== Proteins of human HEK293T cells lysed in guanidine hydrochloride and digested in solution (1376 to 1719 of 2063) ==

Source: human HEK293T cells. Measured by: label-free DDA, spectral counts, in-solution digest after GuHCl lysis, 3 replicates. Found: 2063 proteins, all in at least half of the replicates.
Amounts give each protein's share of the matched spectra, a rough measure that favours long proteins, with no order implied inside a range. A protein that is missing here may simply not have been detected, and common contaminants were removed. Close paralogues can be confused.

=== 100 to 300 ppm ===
Symbol,Protein name
AASDHPPT,L-aminoadipate-semialdehyde dehydrogenase-phosphopantetheinyl transferase
ACAA1,"3-ketoacyl-CoA thiolase, peroxisomal"
ACTC1,"Actin, alpha cardiac muscle 1"
ACTL6A,Actin-like protein 6A
ADH5,Alcohol dehydrogenase class-3
ADI1,Acireductone dioxygenase
AK6,Adenylate kinase isoenzyme 6
AKAP9,A-kinase anchor protein 9
ALCAM,CD166 antigen
ALDH5A1,"Succinate-semialdehyde dehydrogenase, mitochondrial"
AMPD2,AMP deaminase 2
AP3B1,AP-3 complex subunit beta-1
AP3S1,AP-3 complex subunit sigma-1
APEH,Acylamino-acid-releasing enzyme
ARHGAP17,Rho GTPase-activating protein 17
ARL6IP5,PRA1 family protein 3
ARMC6,Armadillo repeat-containing protein 6
ARPC4,Actin-related protein 2/3 complex subunit 4
ATG3,Ubiquitin-like-conjugating enzyme ATG3
ATP5MG,"ATP synthase F(0) complex subunit g, mitochondrial"
AUP1,Lipid droplet-regulating VLDL assembly factor AUP1
BAG2,BAG family molecular chaperone regulator 2
BAG3,BAG family molecular chaperone regulator 3
BAIAP2L1,BAR/IMD domain-containing adapter protein 2-like 1
BICD2,Protein bicaudal D homolog 2
BLMH,Bleomycin hydrolase
BSDC1,BSD domain-containing protein 1
BUD31,Protein BUD31 homolog
C12orf57,Protein C10
C19orf53,Leydig cell tumor 10 kDa protein homolog
CAMK2D,Calcium/calmodulin-dependent protein kinase type II subunit delta
CARS1,"Cysteine--tRNA ligase, cytoplasmic"
CASC3,Protein CASC3
CBFB,Core-binding factor subunit beta
CCNA2,Cyclin-A2
CD320,CD320 antigen
CDK5,Cyclin-dependent kinase 5
CELF1,CUGBP Elav-like family member 1
CGGBP1,CGG triplet repeat-binding protein 1
CHERP,Calcium homeostasis endoplasmic reticulum protein
CIAO2B,Cytosolic iron-sulfur assembly component 2B
CISD2,CDGSH iron-sulfur domain-containing protein 2
CIZ1,Cip1-interacting zinc finger protein
CKAP2,Cytoskeleton-associated protein 2
CLTB,Clathrin light chain B
CNOT1,CCR4-NOT transcription complex subunit 1
COA3,"Cytochrome c oxidase assembly factor 3 homolog, mitochondrial"
COA4,"Cytochrome c oxidase assembly factor 4 homolog, mitochondrial"
COA6,Cytochrome c oxidase assembly factor 6 homolog
COIL,Coilin
COPB1,Coatomer subunit beta
COPS9,COP9 signalosome complex subunit 9
CORO1B,Coronin-1B
COX17,Cytochrome c oxidase copper chaperone
CPSF2,Cleavage and polyadenylation specificity factor subunit 2
CPSF3,Cleavage and polyadenylation specificity factor subunit 3
CRCP,DNA-directed RNA polymerase III subunit RPC9
CSK,Tyrosine-protein kinase CSK
CSNK2A3,Casein kinase II subunit alpha 3
CSTB,Cystatin-B
CSTF2T,Cleavage stimulation factor subunit 2 tau variant
CTBP2,C-terminal-binding protein 2
CTNNBL1,Beta-catenin-like protein 1
CUL1,Cullin-1
CYB5R3,NADH-cytochrome b5 reductase 3
DCAF7,DDB1- and CUL4-associated factor 7
DCTN3,Dynactin subunit 3
DDOST,Dolichyl-diphosphooligosaccharide--protein glycosyltransferase 48 kDa subunit
DDX10,Probable ATP-dependent RNA helicase DDX10
DDX39A,ATP-dependent RNA helicase DDX39A
DDX50,ATP-dependent RNA helicase DDX50
DDX52,Probable ATP-dependent RNA helicase DDX52
DHFR,Dihydrofolate reductase
DHPS,Deoxyhypusine synthase
DHX38,Pre-mRNA-splicing factor ATP-dependent RNA helicase PRP16
DIABLO,Diablo IAP-binding mitochondrial protein
DIAPH3,Protein diaphanous homolog 3
DIDO1,Death-inducer obliterator 1
DNAJC2,DnaJ homolog subfamily C member 2
DOHH,Deoxyhypusine hydroxylase
DPF2,Zinc finger protein ubi-d4
DPP3,Dipeptidyl peptidase 3
DPYSL5,Dihydropyrimidinase-related protein 5
ECI1,"Enoyl-CoA delta isomerase 1, mitochondrial"
EEF1A2,Elongation factor 1-alpha 2
EGLN1,Egl nine homolog 1
EHD1,EH domain-containing protein 1
EIF1AD,Probable RNA-binding protein EIF1AD
EIF3E,Eukaryotic translation initiation factor 3 subunit E
EIF6,Eukaryotic translation initiation factor 6
ENY2,Transcription and mRNA export factor ENY2
EPB41,Protein 4.1
EPB41L3,Band 4.1-like protein 3
EPB41L5,Band 4.1-like protein 5
EPN1,Epsin-1
ERBIN,Erbin
ESF1,ESF1 homolog
FADD,FAS-associated death domain protein
FAF1,FAS-associated factor 1
FAH,Fumarylacetoacetase
FANCI,Fanconi anemia group I protein
FDPS,Farnesyl pyrophosphate synthase
FDX1,"Adrenodoxin, mitochondrial"
FKBP2,Peptidyl-prolyl cis-trans isomerase FKBP2
FMR1,Fragile X messenger ribonucleoprotein 1
FOXC1,Forkhead box protein C1
FOXK1,Forkhead box protein K1
G6PD,Glucose-6-phosphate 1-dehydrogenase
GATAD2B,Transcriptional repressor p66-beta
GATD1,Glutamine amidotransferase-like class 1 domain-containing protein 1
GEMIN4,Gem-associated protein 4
GGCT,Gamma-glutamylcyclotransferase
GLS,"Glutaminase kidney isoform, mitochondrial"
GLYR1,Cytokine-like nuclear factor N-PAC
GMFB,Glia maturation factor beta
GNL2,Nucleolar GTP-binding protein 2
GNL3L,Guanine nucleotide-binding protein-like 3-like protein
GNPNAT1,Glucosamine 6-phosphate N-acetyltransferase
GOLGA2,Golgin subfamily A member 2
GOLIM4,Golgi integral membrane protein 4
GPATCH4,G patch domain-containing protein 4
GPHN,Gephyrin
GRHPR,Glyoxylate reductase/hydroxypyruvate reductase
GRN,Progranulin
GSN,Gelsolin
GSR,"Glutathione reductase, mitochondrial"
GSTO1,Glutathione S-transferase omega-1
GTF3C2,General transcription factor 3C polypeptide 2
GTSF1,Gametocyte-specific factor 1
H2BC26,Histone H2B type 3-B
H3-3A,Histone H3.3
HAUS1,HAUS augmin-like complex subunit 1
HIBCH,"3-hydroxyisobutyryl-CoA hydrolase, mitochondrial"
HMGA1,High mobility group protein HMG-I/HMG-Y
HP1BP3,Heterochromatin protein 1-binding protein 3
HSDL2,Hydroxysteroid dehydrogenase-like protein 2
HSPBP1,Hsp70-binding protein 1
HYPK,Huntingtin-interacting protein K
IARS2,"Isoleucine--tRNA ligase, mitochondrial"
IDH3B,"Isocitrate dehydrogenase [NAD] subunit beta, mitochondrial"
IFT27,Intraflagellar transport protein 27 homolog
IGF2R,Cation-independent mannose-6-phosphate receptor
IPO9,Importin-9
ITPA,Inosine triphosphate pyrophosphatase
IWS1,Protein IWS1 homolog
KDM3B,Lysine-specific demethylase 3B
KPNA4,Importin subunit alpha-3
KPNA6,Importin subunit alpha-7
KRAS,GTPase KRas
LARP4B,La-related protein 4B
LASP1,LIM and SH3 domain protein 1
LIN28B,Protein lin-28 homolog B
LRWD1,Leucine-rich repeat and WD repeat-containing protein 1
LSM14A,Protein LSM14 homolog A
LSM3,U6 snRNA-associated Sm-like protein LSm3
LSM7,U6 snRNA-associated Sm-like protein LSm7
LTN1,E3 ubiquitin-protein ligase listerin
LUC7L,Putative RNA-binding protein Luc7-like 1
MACF1,"Microtubule-actin cross-linking factor 1, isoforms 1/2/3/4/5"
MAGOHB,Protein mago nashi homolog 2
MAP7D1,MAP7 domain-containing protein 1
MFAP1,Microfibrillar-associated protein 1
MICOS13,MICOS complex subunit MIC13
MIX23,Protein MIX23
MMTAG2,Multiple myeloma tumor-associated protein 2
MPI,Mannose-6-phosphate isomerase
MRPL11,Large ribosomal subunit protein uL11m
MRPL15,Large ribosomal subunit protein uL15m
MRPL28,Large ribosomal subunit protein bL28m
MRPL40,Large ribosomal subunit protein mL40
MRPL49,Large ribosomal subunit protein mL49
MRPL53,Large ribosomal subunit protein mL53
MRPS17,Small ribosomal subunit protein uS17m
MRPS23,Small ribosomal subunit protein mS23
MRPS26,Small ribosomal subunit protein mS26
MRPS27,Small ribosomal subunit protein mS27
MRTFA,Myocardin-related transcription factor A
MSI2,RNA-binding protein Musashi homolog 2
MTCH2,Mitochondrial carrier homolog 2
MYCBP,c-Myc-binding protein
MYG1,MYG1 exonuclease
MYO1C,Unconventional myosin-Ic
MYO6,Unconventional myosin-VI
MZT2B,Mitotic-spindle organizing protein 2B
NAPA,Alpha-soluble NSF attachment protein
NCAPD3,Condensin-2 complex subunit D3
NCAPG,Condensin complex subunit 3
NCKAP1,Nck-associated protein 1
NCSTN,Nicastrin
NDC1,Nucleoporin NDC1
NDUFA13,NADH dehydrogenase [ubiquinone] 1 alpha subcomplex subunit 13
NDUFA2,NADH dehydrogenase [ubiquinone] 1 alpha subcomplex subunit 2
NDUFA7,NADH dehydrogenase [ubiquinone] 1 alpha subcomplex subunit 7
NDUFAF2,NADH dehydrogenase [ubiquinone] 1 alpha subcomplex assembly factor 2
NDUFB10,NADH dehydrogenase [ubiquinone] 1 beta subcomplex subunit 10
NDUFS5,NADH dehydrogenase [ubiquinone] iron-sulfur protein 5
NDUFS6,"NADH dehydrogenase [ubiquinone] iron-sulfur protein 6, mitochondrial"
NDUFS8,"NADH dehydrogenase [ubiquinone] iron-sulfur protein 8, mitochondrial"
NEFM,Neurofilament medium polypeptide
NELFA,Negative elongation factor A
NFATC2IP,NFATC2-interacting protein
NMT1,Glycylpeptide N-tetradecanoyltransferase 1
NOB1,RNA-binding protein NOB1
NOC2L,Nucleolar complex protein 2 homolog
NOC4L,Nucleolar complex protein 4 homolog
NRAS,GTPase NRas
NRDC,Nardilysin
NSDHL,"Sterol-4-alpha-carboxylate 3-dehydrogenase, decarboxylating"
NUDCD3,NudC domain-containing protein 3
NUDT4B,Diphosphoinositol polyphosphate phosphohydrolase NUDT4B
NUDT5,ADP-sugar pyrophosphatase
NUP205,Nuclear pore complex protein Nup205
NUP210,Nuclear pore membrane glycoprotein 210
NUP62,Nuclear pore glycoprotein p62
NXN,Nucleoredoxin
P4HA1,Prolyl 4-hydroxylase subunit alpha-1
PAFAH1B2,Platelet-activating factor acetylhydrolase IB subunit alpha2
PAFAH1B3,Platelet-activating factor acetylhydrolase IB subunit alpha1
PC,"Pyruvate carboxylase, mitochondrial"
PDCL3,Phosducin-like protein 3
PDLIM5,PDZ and LIM domain protein 5
PDS5A,Sister chromatid cohesion protein PDS5 homolog A
PDXDC1,Pyridoxal-dependent decarboxylase domain-containing protein 1
PDXK,Pyridoxal kinase
PGAM5,"Serine/threonine-protein phosphatase PGAM5, mitochondrial"
PHAX,Phosphorylated adapter RNA export protein
PLEC,Plectin
PLRG1,Pleiotropic regulator 1
PMPCB,Mitochondrial-processing peptidase subunit beta
POLR1A,DNA-directed RNA polymerase I subunit RPA1
POLR2C,DNA-directed RNA polymerase II subunit RPB3
POLR2D,DNA-directed RNA polymerase II subunit RPB4
POLR3K,DNA-directed RNA polymerase III subunit RPC10
POU2F1,"POU domain, class 2, transcription factor 1"
PPA2,"Inorganic pyrophosphatase 2, mitochondrial"
PPID,Peptidyl-prolyl cis-trans isomerase D
PPIE,Peptidyl-prolyl cis-trans isomerase E
PPME1,Protein phosphatase methylesterase 1
PPP1R14B,Protein phosphatase 1 regulatory subunit 14B
PPP1R8,Nuclear inhibitor of protein phosphatase 1
PPP3CA,Protein phosphatase 3 catalytic subunit alpha
PPT1,Palmitoyl-protein thioesterase 1
PRAF2,PRA1 family protein 2
PREP,Prolyl endopeptidase
PRIM2,DNA primase large subunit
PRKRA,Interferon-inducible double-stranded RNA-dependent protein kinase activator A
PRMT1,Protein arginine N-methyltransferase 1
PSMB5,Proteasome subunit beta type-5
PSMD13,26S proteasome non-ATPase regulatory subunit 13
PSMD14,26S proteasome non-ATPase regulatory subunit 14
PSMD8,26S proteasome non-ATPase regulatory subunit 8
PSME2,Proteasome activator complex subunit 2
PSMF1,Proteasome inhibitor PI31 subunit
PTBP2,Polypyrimidine tract-binding protein 2
PTCD3,Small ribosomal subunit protein mS39
PTPN1,Tyrosine-protein phosphatase non-receptor type 1
PTPN23,Tyrosine-protein phosphatase non-receptor type 23
RAB13,Ras-related protein Rab-13
RAB14,Ras-related protein Rab-14
RBBP6,E3 ubiquitin-protein ligase RBBP6
RBM34,RNA-binding protein 34
RGS10,Regulator of G-protein signaling 10
RNF114,E3 ubiquitin-protein ligase RNF114
RNF138,E3 ubiquitin-protein ligase RNF138
RNF20,E3 ubiquitin-protein ligase BRE1A
RNPEP,Aminopeptidase B
RO60,RNA-binding protein RO60
ROCK1,Rho-associated protein kinase 1
RPP25L,Ribonuclease P protein subunit p25-like protein
RRM2,Ribonucleoside-diphosphate reductase subunit M2
RSF1,Remodeling and spacing factor 1
RTN4,Reticulon-4
SAP30BP,SAP30-binding protein
SBNO1,Protein strawberry notch homolog 1
SCAF4,SR-related and CTD-associated factor 4
SCAF8,SR-related and CTD-associated factor 8
SCRIB,Protein scribble homolog
SDR39U1,Epimerase family protein SDR39U1
SEC16A,Protein transport protein Sec16A
SEC23A,Protein transport protein Sec23A
SEC63,Translocation protein SEC63 homolog
SEPHS1,"Selenide, water dikinase 1"
SEPTIN9,Septin-9
SF3B4,Splicing factor 3B subunit 4
SIN3A,Paired amphipathic helix protein Sin3a
SLC25A3,Solute carrier family 25 member 3
SLC39A14,Metal cation symporter ZIP14
SLC7A1,High affinity cationic amino acid transporter 1
SMAD4,Mothers against decapentaplegic homolog 4
SNAP23,Synaptosomal-associated protein 23
SPAG5,Sperm-associated antigen 5
SPCS2,Signal peptidase complex subunit 2
SPEN,Msx2-interacting protein
SRPK1,SRSF protein kinase 1
SSR1,Translocon-associated protein subunit alpha
SSU72,RNA polymerase II subunit A C-terminal domain phosphatase SSU72
STEEP1,STING ER exit protein
STK24,Serine/threonine-protein kinase 24
STT3B,Dolichyl-diphosphooligosaccharide--protein glycosyltransferase subunit STT3B
SUCLG1,"Succinate--CoA ligase [ADP/GDP-forming] subunit alpha, mitochondrial"
TACC3,Transforming acidic coiled-coil-containing protein 3
TAF8,Transcription initiation factor TFIID subunit 8
TERF2IP,Telomeric repeat-binding factor 2-interacting protein 1
THOC1,THO complex subunit 1
TMEM109,Voltage-gated monoatomic cation channel TMEM109
TMX1,Thioredoxin-related transmembrane protein 1
TNKS1BP1,182 kDa tankyrase-1-binding protein
TP53RK,EKC/KEOPS complex subunit TP53RK
TRIM25,E3 ubiquitin/ISG15 ligase TRIM25
TRIM33,E3 ubiquitin-protein ligase TRIM33
TRMT1,tRNA (guanine(26)-N(2))-dimethyltransferase
TSFM,"Elongation factor Ts, mitochondrial"
TSR2,Pre-rRNA-processing protein TSR2 homolog
TTK,Dual specificity protein kinase TTK
TUBA1C,Tubulin alpha-1C chain
TUBB2A,Tubulin beta-2A chain
TXNL1,Thioredoxin-like protein 1
UBE2A,Ubiquitin-conjugating enzyme E2 A
UBE2E1,Ubiquitin-conjugating enzyme E2 E1
UBE2K,Ubiquitin-conjugating enzyme E2 K
UBE2V1,Ubiquitin-conjugating enzyme E2 variant 1
UBR4,E3 ubiquitin-protein ligase UBR4
UCHL5,Ubiquitin carboxyl-terminal hydrolase isozyme L5
UGGT1,UDP-glucose:glycoprotein glucosyltransferase 1
USP39,Ubiquitin carboxyl-terminal hydrolase 39
USP7,Ubiquitin carboxyl-terminal hydrolase 7
UTP18,U3 small nucleolar RNA-associated protein 18 homolog
VAT1,Synaptic vesicle membrane protein VAT-1 homolog
VPS37B,Vacuolar protein sorting-associated protein 37B
VPS4A,Vacuolar protein sorting-associated protein 4A
VPS4B,Vacuolar protein sorting-associated protein 4B
WDR12,Ribosome biogenesis protein WDR12
WDR33,pre-mRNA 3' end processing protein WDR33
WDR44,WD repeat-containing protein 44
WDR48,WD repeat-containing protein 48
WDR75,WD repeat-containing protein 75
XAB2,Pre-mRNA-splicing factor SYF1
XPNPEP1,Xaa-Pro aminopeptidase 1
XPO5,Exportin-5
ZNF24,Zinc finger protein 24
ZNF428,Zinc finger protein 428
ZNF512,Zinc finger protein 512
ZNRD2,Protein ZNRD2
ZWINT,Outer kinetochore KNL1 complex subunit ZWINT